## Chlorocebus sabaeus AKR1A1 (Aldo-keto reductase family 1 member A1)

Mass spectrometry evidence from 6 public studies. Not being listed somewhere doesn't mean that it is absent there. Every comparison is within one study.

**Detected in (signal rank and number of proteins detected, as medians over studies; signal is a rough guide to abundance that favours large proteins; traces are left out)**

- Vero E6 cells (Chlorocebus sabaeus with Severe acute respiratory syndrome coronavirus 2) [no. 320 of 4300 (5 studies, 170 to 960)]
- Vero E6 cells [no. 770 of 5100 (2 studies, 740 to 810)]
- COS-7 cells [no. 1000 of 7900 (1 study)]